Chlorocebus sabaeus PFAS, Phosphoribosylformylglycinamidine synthase

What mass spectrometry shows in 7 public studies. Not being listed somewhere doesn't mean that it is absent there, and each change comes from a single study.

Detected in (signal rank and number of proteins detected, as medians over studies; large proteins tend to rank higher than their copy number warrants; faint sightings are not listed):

Vero E6 cells [#220 of 5100 (2 studies, 67 to 370)]
Vero E6 cells (Chlorocebus sabaeus with Severe acute respiratory syndrome coronavirus 2) [#320 of 2900 (6 studies, 200 to 720)]
COS-7 cells [#1500 of 7900 (1 study)]